SYNC1 Asparagine--tRNA ligase, cytoplasmic 1 in Arabidopsis thaliana

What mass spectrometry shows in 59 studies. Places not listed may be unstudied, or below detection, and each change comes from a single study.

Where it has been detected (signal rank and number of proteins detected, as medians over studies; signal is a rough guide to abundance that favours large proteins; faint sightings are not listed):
cell suspension culture | #230 of 4800 (1 study)
cultured cells | #320 of 3500 (3 studies, 290 to 760)
mature pollen | #460 of 3700 (1 study)
leaf epidermis (Arabidopsis thaliana with Fusarium graminearum) | #550 of 3600 (1 study)
leaf epidermis | #640 of 3700 (1 study)
whole plant | #820 of 4600 (5 studies, 440 to 1300)
seedling | #780 of 3900 (18 studies, middle half 630 to 1100)
root | #950 of 5700 (6 studies, 170 to 1200)
shoot | #960 of 4400 (5 studies, 600 to 1500)
rosette | #830 of 3100 (4 studies, 800 to 920)
seedling (Arabidopsis thaliana with Actinacidiphila bryophytorum) | #800 of 2400 (1 study)
seed | #660 of 1400 (3 studies, 520 to 780)
seedling (Arabidopsis thaliana with Actinacidiphila cocklensis) | #840 of 2400 (1 study)
dry seed | #980 of 2800 (1 study)
leaf | #1200 of 2900 (10 studies, middle half 890 to 1400)
embryo | #970 of 1900 (1 study)

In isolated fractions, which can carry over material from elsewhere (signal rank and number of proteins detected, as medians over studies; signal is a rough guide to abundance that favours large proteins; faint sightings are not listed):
cell suspension culture, soluble fraction | #320 of 6000 (1 study)
hypocotyl, cytosol | #320 of 2900 (1 study)
cotyledon, soluble fraction | #430 of 1800 (1 study)
inflorescence, nuclei-enriched extract | #710 of 3200 (1 study)
seed, polysomes | #1200 of 5300 (1 study)
seed, monosomes | #1300 of 6300 (1 study)

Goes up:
rosette leaves of hydroponically grown Arabidopsis thaliana Col-0 plants; simultaneous copper and iron deficiency vs control: 1.6-fold (n=4)

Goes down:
seeds of Arabidopsis thaliana Col-0; 72 h vs 48 h after imbibition: 2.5-fold (n=3)

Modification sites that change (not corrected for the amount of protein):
K118 ubiquitination (K-ε-GG) (Q9SW96): 10-day-old Arabidopsis thaliana seedlings; dexamethasone (10 µM, 6 h, VND7 induction) vs mock, in VND7-VP16-GR line: 1.6-fold lower (n=4)
K255 ubiquitination (K-ε-GG) (Q9SW96): 10-day-old Arabidopsis thaliana seedlings; dexamethasone (10 µM, 6 h, VND7 induction) vs mock, in VND7-VP16-GR line: quantified only in VND7 mock (n=4)